# PA0744 – 3-hydroxyisobutyryl-CoA hydrolase, Pseudomonas aeruginosa

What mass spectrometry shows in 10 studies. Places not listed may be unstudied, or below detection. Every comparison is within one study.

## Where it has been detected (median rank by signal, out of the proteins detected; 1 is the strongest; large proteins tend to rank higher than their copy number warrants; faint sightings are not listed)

- cultured cells | #480 of 3100 (8 studies, middle half 290 to 750)
- cultured cells (Pseudomonas aeruginosa with Pseudomonas phage WCHPA-P1) | #1500 of 3400 (1 study)
- cultured cells (Pseudomonas aeruginosa with Pseudomonas phage phiKZ) | #1500 of 3000 (2 studies, 1300 to 1600)